**Drosophila melanogaster sqd, RNA-binding protein squid**

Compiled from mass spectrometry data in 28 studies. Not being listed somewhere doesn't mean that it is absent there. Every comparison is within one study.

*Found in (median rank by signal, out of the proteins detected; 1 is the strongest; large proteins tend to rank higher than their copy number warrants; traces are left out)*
• S2 cells; rank 51 of 1400 (1 study)
• S2 cells (Drosophila melanogaster with Cricket paralysis virus); rank 52 of 750 (2 studies, 47 to 57)
• S2R+ cells; rank 210 of 4200 (1 study)
• embryo; rank 140 of 1600 (1 study)
• prepupa; rank 330 of 6900 (1 study)
• larva; rank 310 of 5100 (2 studies, 300 to 330)
• preblastoderm embryo extract; rank 340 of 2500 (1 study)
• male accessory gland; rank 280 of 1500 (1 study)
• head; rank 530 of 4600 (4 studies, 310 to 750)
• testis; rank 690 of 5700 (1 study)
• trachea; rank 280 of 700 (1 study)
• whole body; rank 610 of 3100 (3 studies, 380 to 790)
• midgut; rank 440 of 1400 (3 studies, 260 to 480)
• flight muscle; rank 560 of 2200 (1 study)
• female reproductive tract; rank 970 of 1700 (1 study)

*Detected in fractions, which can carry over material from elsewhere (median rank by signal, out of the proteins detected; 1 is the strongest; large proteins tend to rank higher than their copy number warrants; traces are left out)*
• L2-4 cells, chromatin; rank 21 of 3400 (1 study)
• L2-4 cells, soluble nuclear extract; rank 25 of 3800 (1 study)
• Kc167 cells, nucleus; rank 37 of 3600 (1 study)
• L2-4 cells, membranes; rank 100 of 3900 (1 study)
• L2-4 cells, cytoplasm; rank 97 of 3300 (1 study)
• L2-4 cells, final pellet; rank 130 of 3300 (1 study)
• ovarian somatic cells, chromatin; rank 94 of 690 (1 study)
• S2 cells, lipid droplets; rank 380 of 4100 (1 study)
• embryo, nucleus; rank 610 of 3600 (1 study)
• brain, mitochondria; rank 520 of 2000 (1 study)

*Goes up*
• P. entomophila infection (16 h) vs uninfected [dissected guts of adult female Drosophila melanogaster]: 2x (n=5)
• salm knockdown vs wild type [indirect flight muscles of adult Drosophila melanogaster]: 1.9x (n=2)

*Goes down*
• ancestral western diet vs control diet [brain mitochondria of male Drosophila melanogaster flies]: 2x (n=3)

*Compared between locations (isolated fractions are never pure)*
• jump muscle vs flight muscle [Drosophila melanogaster]: 1.7x higher (n=2)

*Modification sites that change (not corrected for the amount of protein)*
• K88 SUMOylation (diGly remnant on lysine) (Q08473): 6xHis-SUMO-TR pull-down vs wild-type control pull-down [ovaries of adult Drosophila melanogaster, Ni-affinity purified and K-GG enriched]: quantified only in His-SUMO (n=3)